DAB2 DAB adaptor protein 2 in Chlorocebus sabaeus

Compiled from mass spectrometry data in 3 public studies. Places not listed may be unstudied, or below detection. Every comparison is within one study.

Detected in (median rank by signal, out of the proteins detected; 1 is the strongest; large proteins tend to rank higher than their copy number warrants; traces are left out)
Vero E6 cells: rank 2600 of 6100 (1 study)
Vero E6 cells (Chlorocebus sabaeus with Severe acute respiratory syndrome coronavirus 2): rank 2600 of 5300 (2 studies, 1300 to 3900)
COS-7 cells: rank 5400 of 7900 (1 study)

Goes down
SARS-CoV-2 infection (24 h) vs mock — Vero E6 African green monkey kidney cells — 1.7-fold (n=3)